# Transcriptional regulator protein Pur-beta (Purb) in Mus musculus (entries 1 to 222 of 444)

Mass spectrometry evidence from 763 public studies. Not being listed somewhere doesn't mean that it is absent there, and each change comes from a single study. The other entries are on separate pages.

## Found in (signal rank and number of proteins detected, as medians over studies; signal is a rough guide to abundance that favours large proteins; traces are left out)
forebrain excitatory neurons | #160 of 4700 (1 study)
neural retina | #280 of 6200 (2 studies, 200 to 360)
hippocampal neurons | #420 of 8000 (1 study)
cone photoreceptors | #160 of 1100 (1 study)
cultured hippocampal neurons | #320 of 4400 (1 study)
retina | #290 of 3000 (16 studies, middle half 270 to 440)
frontal cortex | #350 of 4200 (3 studies, 350 to 1000)
induced regulatory T cells | #330 of 3800 (1 study)
muscle stem cells | #440 of 5900 (2 studies, 320 to 560)
midbrain | #450 of 5100 (1 study)
cortical GFP-negative cells | #420 of 3900 (2 studies, 410 to 420)
bone marrow inflammatory monocytes | #570 of 6700 (1 study)
visceral adipose tissue | #560 of 6300 (2 studies, 350 to 770)
type II pneumocytes | #280 of 1600 (1 study)
dentate gyrus granule cell layer | #460 of 3700 (1 study)
hippocampal CA pyramidal cell layer | #480 of 3800 (1 study)
Purkinje cells | #410 of 2600 (1 study)
lung tumor | #610 of 5500 (1 study)
primary neurons | #590 of 5000 (2 studies, 540 to 630)
olfactory bulb | #510 of 3600 (3 studies, 500 to 870)
glomerulus | #560 of 4200 (5 studies, 250 to 1200)
lung endothelial cells | #260 of 900 (1 study)
distal colon | #680 of 6000 (1 study)
reticulocytes | #390 of 2000 (1 study)
prefrontal cortex | #660 of 5600 (4 studies, 390 to 1300)
subcutaneous adipose tissue | #730 of 6200 (2 studies, 320 to 1100)
kidney glomerulus | #870 of 8800 (1 study)
skeletal muscle endothelial cells | #260 of 810 (1 study)
thoracic aorta | #620 of 4400 (2 studies, 410 to 830)
primary myoblasts | #680 of 5000 (2 studies, 660 to 710)
inhibitory forebrain neurons | #590 of 3800 (1 study)
glomerular endothelial cells | #610 of 4000 (1 study)
mesangial cells | #580 of 3500 (1 study)
small cell lung cancer cells | #770 of 5700 (1 study)
proximal colon | #780 of 5900 (1 study)
cerebellum | #610 of 3600 (11 studies, middle half 410 to 910)
abscess interface (Mus musculus with Staphylococcus aureus) | #480 of 2200 (1 study)
dorsal root ganglion | #920 of 7900 (3 studies, 420 to 980)
rod photoreceptors | #340 of 1100 (1 study)
LM3 cells | #840 of 5800 (1 study)
cortical thymic epithelial cells | #600 of 2900 (1 study)
mast cells | #910 of 6600 (1 study)
ovary | #930 of 6900 (2 studies, 780 to 1100)
brainstem | #790 of 5000 (2 studies, 570 to 1000)
C2C12 myotubes | #690 of 3700 (4 studies, 530 to 960)
tenocytes | #900 of 6200 (1 study)
astrocytes | #940 of 6800 (2 studies, 820 to 1100)
microglia | #880 of 6000 (9 studies, middle half 820 to 1000)
Pfa1 cells | #730 of 4100 (1 study)
naive CD8+ T cells | #800 of 4700 (2 studies, 700 to 900)
cultured microglia | #980 of 7000 (1 study)
hippocampus | #740 of 4100 (46 studies, middle half 580 to 910)
prostate | #650 of 3100 (2 studies, 610 to 690)
kidney abscess (Mus musculus with Staphylococcus aureus) | #540 of 2100 (1 study)
heart endothelial cells | #340 of 820 (1 study)
cerebral cortex | #800 of 4400 (16 studies, middle half 630 to 1300)
podocytes | #900 of 5500 (2 studies, 610 to 1200)
CD4+ T cells | #1000 of 6600 (8 studies, middle half 850 to 1200)
peripheral nerve | #680 of 2900 (1 study)
B cells | #970 of 6000 (3 studies, 730 to 3700)
circle of Willis | #800 of 4000 (1 study)
spinal cord neural stem cells | #930 of 5400 (1 study)
BV-2 cells | #1000 of 6200 (3 studies, 900 to 1900)
brain endothelial cells | #780 of 3700 (6 studies, 190 to 2100)
liver endothelial cells | #820 of 4100 (1 study)
liver-recruited macrophages | #880 of 4600 (1 study)
natural killer cells | #870 of 4600 (2 studies, 770 to 970)
brain | #860 of 4400 (46 studies, middle half 720 to 1200)
glomeruli | #1300 of 9700 (1 study)
kidney medullary cells | #840 of 4200 (1 study)
marginal zone B cells | #910 of 4900 (1 study)
kidney cortex | #550 of 1800 (1 study)
splenic marginal zone B cells | #920 of 4900 (1 study)
Paneth cells (Mus musculus with Salmonella enterica) | #880 of 4600 (1 study)
ileum | #1000 of 6100 (1 study)
Paneth cells | #890 of 4600 (1 study)
pancreas | #920 of 4800 (4 studies, 600 to 1200)
peritoneal macrophages | #1100 of 6800 (1 study)
GT1-7 cells | #810 of 3700 (1 study)
C2C12 cells | #1000 of 6100 (2 studies, 770 to 1300)
lung fibroblasts | #1100 of 7100 (1 study)
EpH4 cells | #570 of 1800 (1 study)
colon (Mus musculus with Citrobacter rodentium) | #930 of 4700 (1 study)
jejunum | #1000 of 5400 (3 studies, 990 to 1000)
CD8+ T cells | #1100 of 6500 (14 studies, middle half 910 to 1400)
striatum | #960 of 4900 (10 studies, middle half 620 to 1100)
hippocampal slice culture | #580 of 1800 (1 study)
spinal cord macrophages | #1300 of 8400 (1 study)
Hoxb8-derived neutrophils | #860 of 3900 (1 study)
mammary tumor cells | #720 of 2800 (2 studies, 690 to 760)
B16-F10 cells | #1200 of 7400 (1 study)
alveolar type 2 cells | #850 of 3700 (1 study)
cortical cultures | #920 of 4200 (1 study)
leukemia stem cells | #1100 of 6100 (2 studies, 420 to 1800)
skin fibroblasts | #1000 of 5400 (1 study)
liver sinusoidal endothelial cells | #1200 of 6500 (1 study)
motor cortex | #670 of 2100 (1 study)
sciatic nerve | #1100 of 5500 (6 studies, 860 to 2000)
T cells | #1000 of 5100 (4 studies, 670 to 1800)
tibialis anterior muscle | #730 of 2400 (2 studies, 73 to 1400)
cortico-hippocampal neurons | #910 of 3800 (1 study)
pancreatic islets | #1100 of 5700 (6 studies, 670 to 2400)
spleen B cells | #1200 of 5900 (2 studies, 960 to 1400)
lung | #1100 of 5400 (20 studies, middle half 920 to 1500)
hematopoietic stem cells | #1100 of 5100 (2 studies, 640 to 1600)
MEF cells | #1100 of 5100 (1 study)
IMG microglial cells | #1400 of 7700 (2 studies, 790 to 1900)
Hoxb8 progenitor cells | #1100 of 4800 (1 study)
stomach | #1400 of 7700 (3 studies, 1100 to 3200)
cecum | #1000 of 4200 (1 study)
ventral tegmental area | #900 of 3200 (1 study)
activated splenocytes | #1100 of 5000 (1 study)
thymus | #1400 of 7800 (3 studies, 1400 to 2200)
thalamus | #1100 of 5200 (2 studies, 750 to 1500)
lens fiber cells | #760 of 2300 (1 study)
corpus callosum | #1200 of 5100 (2 studies, 920 to 1400)
cardiac outflow tract | #1300 of 6200 (1 study)
forebrain | #1100 of 4700 (2 studies, 490 to 1700)
aorta | #1100 of 4000 (4 studies, 630 to 2000)
intestinal crypts | #1100 of 4100 (1 study)
lung neutrophils | #1100 of 4000 (2 studies, 970 to 1200)
cortical cultures (Mus musculus with Human alphaherpesvirus 1) | #1100 of 4100 (1 study)
gonadal white adipocytes | #1500 of 7600 (1 study)
spleen | #1400 of 6300 (12 studies, middle half 1100 to 1700)
cortex | #880 of 2500 (3 studies, 800 to 960)
J774A.1 cells | #1400 of 5900 (1 study)
intestinal organoids | #1200 of 4600 (3 studies, 1200 to 2000)
hepatocytes | #1400 of 6600 (3 studies, 1100 to 1900)
bone marrow neutrophils | #1100 of 4000 (3 studies, 1000 to 1500)
Renca cells | #540 of 920 (1 study)
pancreatic cancer cells | #1500 of 7100 (1 study)
RAW264.7 cells | #1300 of 5100 (4 studies, 480 to 2000)
naive CD4+ T cells | #1100 of 3500 (4 studies, 670 to 1600)
splenic CD4+ T cells | #750 of 1700 (1 study)
hypothalamus | #1100 of 3900 (9 studies, middle half 960 to 1300)
pancreatic cancer organoids | #1300 of 5100 (1 study)
spleen T cells | #1100 of 3300 (1 study)
immortalized macrophages | #1100 of 3400 (2 studies, 920 to 1200)
tendon | #1100 of 3600 (1 study)
back skin | #1100 of 3600 (1 study)
intestine | #1400 of 6000 (4 studies, 690 to 1800)
colon epithelium (Mus musculus with Citrobacter rodentium) | #1500 of 6300 (1 study)
cortical neurons | #1300 of 5200 (8 studies, middle half 800 to 1600)
splenic red pulp macrophages | #1500 of 6400 (1 study)
sublingual gland | #1200 of 3900 (1 study)
trachea | #670 of 1300 (1 study)
spinal cord | #1100 of 3400 (4 studies, 590 to 2000)
adipose tissue | #1500 of 6500 (1 study)
muscle | #1100 of 3500 (2 studies, 910 to 1300)
mIMCD-3 cells | #1400 of 5100 (2 studies, 1100 to 1600)
peritoneal exudate cells | #1300 of 4700 (1 study)
colon enterocytes | #750 of 1500 (1 study)
saliva | #1000 of 2700 (1 study)
RIL-175 cells | #850 of 1900 (1 study)
MIN6 cells | #1500 of 5600 (2 studies, 980 to 2000)
cortical astrocytes | #1600 of 6500 (1 study)
colon tuft cells | #570 of 830 (1 study)
immortalized bone marrow-derived macrophages | #1300 of 4400 (5 studies, 350 to 3300)
bone marrow-derived macrophages | #1400 of 5100 (11 studies, middle half 1400 to 1800)
colon crypt stem cells | #800 of 1600 (1 study)
fibroblasts | #1600 of 6400 (2 studies, 1100 to 2100)
cytotoxic T cells | #1600 of 6600 (5 studies, 1500 to 1800)
KP-1 cells | #1200 of 3600 (1 study)
Th2 cells | #1700 of 7200 (2 studies, 810 to 2600)
embryonic fibroblasts | #1400 of 4800 (24 studies, middle half 1100 to 2000)
epididymal white adipose tissue | #1400 of 4800 (5 studies, 1100 to 2000)
caudate putamen | #770 of 1500 (1 study)
colon absorptive progenitor cells | #820 of 1600 (1 study)
pancreatic epithelial cells | #1500 of 5400 (1 study)
paw skin | #1700 of 6900 (2 studies, 1600 to 1800)
granulosa cells | #1100 of 3200 (1 study)
γδT17 cells | #1600 of 6100 (1 study)
macrophages | #1500 of 5500 (2 studies)
bEnd.3 cells | #1500 of 5300 (2 studies, 1100 to 2000)
forepaw | #1200 of 3500 (1 study)
nucleus accumbens | #860 of 1700 (4 studies, 750 to 1100)
neural progenitor cells | #1400 of 4600 (2 studies, 1200 to 1600)
submandibular gland | #1300 of 3900 (1 study)
intestinal epithelial cells | #1800 of 7300 (1 study)
kidney tubules | #1600 of 6100 (2 studies, 1600 to 1700)
bone marrow-derived macrophages (Mus musculus with Mycobacterium avium) | #970 of 2100 (1 study)
colon | #1200 of 3300 (12 studies, middle half 1100 to 1400)
calvarial osteoblasts | #1500 of 4800 (1 study)
MH22a cells | #1700 of 6300 (1 study)
pulmonary artery smooth muscle cells | #1000 of 2200 (1 study)
kidney | #1500 of 5200 (24 studies, middle half 1200 to 1800)
aortic arch | #940 of 1900 (2 studies, 720 to 1200)
MutuDC cells | #1700 of 6400 (1 study)
small intestine epithelium | #1400 of 4200 (2 studies, 1100 to 1700)
spinal cord stem cell cultures | #1500 of 4900 (1 study)
C2C12 myoblasts | #880 of 1700 (1 study)
skeletal muscle | #1300 of 3700 (11 studies, middle half 1100 to 1900)
brown adipose tissue | #1300 of 3800 (12 studies, middle half 1100 to 1400)
alveolar macrophages | #1400 of 4000 (1 study)
bone marrow | #1700 of 6200 (3 studies, 1500 to 1900)
KPK cells | #1300 of 3700 (1 study)
colonic mucus | #850 of 1500 (1 study)
muscle satellite cells | #1100 of 2700 (1 study)
NCU10K cells | #1300 of 3600 (1 study)
heart left ventricle | #1400 of 4200 (5 studies, 1100 to 1600)
subcutaneous white adipose tissue | #1700 of 6100 (3 studies, 1700 to 2300)
hematopoietic progenitor cells | #1800 of 6600 (1 study)
BMA3.1A7 cells | #1700 of 5500 (1 study)
left atrium | #1600 of 5300 (2 studies)
pericytes | #1600 of 5000 (1 study)
lens | #1200 of 3100 (2 studies, 1200 to 1300)
anterior presomitic mesoderm | #1900 of 7500 (1 study)
activated T cells | #1100 of 2300 (1 study)
preMegE bone marrow progenitors | #1500 of 4200 (1 study)
posterior presomitic mesoderm | #2000 of 7400 (1 study)
somites | #2000 of 7500 (1 study)
right atrium | #1700 of 5500 (2 studies)
skin | #1200 of 2600 (4 studies, 750 to 1800)
medial forebrain bundle | #890 of 1500 (1 study)
NIH-3T3 cells | #1600 of 4900 (7 studies, 1200 to 2700)
cardiomyocytes | #1500 of 3900 (2 studies, 1200 to 1700)
Y1 cells | #1400 of 3400 (1 study)
gastric epithelial cells | #1500 of 4400 (1 study)
iKras PDAC cells | #1700 of 5100 (1 study)
heart | #1400 of 3700 (31 studies, middle half 1200 to 1800)
muscle-tendon junction | #1400 of 3400 (1 study)
AML cells | #1800 of 5600 (1 study)